# SM 43:4

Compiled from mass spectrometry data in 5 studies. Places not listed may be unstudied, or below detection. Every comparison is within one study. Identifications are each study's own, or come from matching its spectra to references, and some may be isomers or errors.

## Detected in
* blood serum (Homo sapiens)  1 study
* blood plasma (Homo sapiens)  1 study
* blood plasma (Rattus norvegicus)  1 study
* supraspinatus muscle (Rattus norvegicus)  1 study

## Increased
* db/db diabetic vs db/m control — sciatic nerve of mice — 1.6x (n=10)